atpF – ATP synthase subunit b, Bacteroides thetaiotaomicron

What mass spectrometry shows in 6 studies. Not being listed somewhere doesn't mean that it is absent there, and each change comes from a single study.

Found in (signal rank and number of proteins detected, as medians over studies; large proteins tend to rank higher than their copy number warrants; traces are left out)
cultured cells — no. 720 of 1900 (4 studies, 480 to 1100)
cultured cells (Bacteroides thetaiotaomicron with Agathobacter rectalis) — no. 1200 of 2000 (1 study)

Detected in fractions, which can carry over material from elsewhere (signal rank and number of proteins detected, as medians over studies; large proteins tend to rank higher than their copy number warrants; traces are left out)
cultured cells, membranes — no. 380 of 3200 (1 study)

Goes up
Bacteroides thetaiotaomicron VPI-5482 cultures in minimal medium | mucin vs glucose as sole carbon source | 2.1x (n=3)
Bacteroides thetaiotaomicron VPI-5482 cultures in minimal medium | yeast protein vs glucose as sole carbon source | 2.3x (n=3)
outer membrane vesicles from cultures of Bacteroides thetaiotaomicron VPI-5482 | glucose-6-phosphate dehydrogenase (BT1221) deletion vs wild type | quantified only in G6PDH deletion (n=5)

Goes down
Bacteroides thetaiotaomicron VPI-5482 cultures in minimal medium | egg-white protein vs yeast protein as sole carbon source | 2.2x (n=4)